Title: Arabidopsis thaliana HMGB4 High mobility group B protein 4

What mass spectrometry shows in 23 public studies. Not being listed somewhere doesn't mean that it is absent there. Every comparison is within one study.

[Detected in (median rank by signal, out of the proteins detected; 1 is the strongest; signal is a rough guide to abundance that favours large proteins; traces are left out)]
dry seed: #1200 of 2800 (1 study)
cell suspension culture: #1600 of 4800 (1 study)
mature pollen: #1800 of 3700 (1 study)
leaf: #1800 of 3200 (2 studies, 1500 to 2000)
seedling: #2400 of 5400 (7 studies, 1100 to 3600)
root: #3100 of 6100 (4 studies, 1900 to 4900)
whole plant: #3000 of 4900 (3 studies, 1100 to 5100)

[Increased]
pNHP1 line vs wild type [leaves of 28-day-old Arabidopsis thaliana plants]: 2.3-fold (n=3)
pNHP2 line vs wild type [leaves of 28-day-old Arabidopsis thaliana plants]: 2.1-fold (n=3)
48 h vs 26 h after imbibition [seeds of Arabidopsis thaliana Col-0]: 4.8-fold (n=3)

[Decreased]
ctu2 mutant vs wild type [roots of 15-day-old Arabidopsis thaliana seedlings]: 1.6-fold (n=6)
72 h vs 48 h after imbibition [seeds of Arabidopsis thaliana Col-0]: 12-fold (n=3)
rof2 mutant vs wild type, both after heat acclimation at 37 °C [rof2 mutant Arabidopsis thaliana seedlings vs wild-type Arabidopsis thaliana seedlings]: quantified only in WT heat (n=3)
ctu2 mutant vs wild type [shoots of 15-day-old Arabidopsis thaliana seedlings]: 1.9-fold (n=6)
light-grown vs dark-grown [Arabidopsis thaliana cell suspension cultures]: 1.8-fold (n=4)
carbon starvation vs control with carbon [Arabidopsis thaliana Col-0 plants]: 5.4-fold (n=4)
carbon starvation vs control with carbon, in atg5 knockout [Arabidopsis thaliana plants]: 3-fold (n=4)
nitrogen starvation vs control with nitrogen, in atg5 knockout [Arabidopsis thaliana plants]: 1.7-fold (n=4)
carbon starvation vs control with carbon, in atg7 knockout [Arabidopsis thaliana plants]: 2.5-fold (n=4); this study has 2 more such comparisons

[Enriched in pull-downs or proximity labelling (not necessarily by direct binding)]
CRWN2-TurboID pull-down vs wild-type control [streptavidin pull-downs from one-week-old Arabidopsis thaliana seedlings]: quantified only in CRWN2 bait (n=3)
CRWN3-TurboID pull-down vs wild-type control [streptavidin pull-downs from one-week-old Arabidopsis thaliana seedlings]: 4.7-fold (n=3)
histone H2B-TurboID pull-down vs nuclear TurboID-YFP control [biotin-labelled streptavidin pull-downs from transgenic Arabidopsis thaliana seedlings expressing nuclear TurboID-YFP]: 6.9-fold (n=3)

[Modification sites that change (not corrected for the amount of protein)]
S130 phosphorylation (Q42344): ZT12 vs ZT0 in wild type [rosettes of Arabidopsis thaliana plants]: 4.5-fold higher (n=4)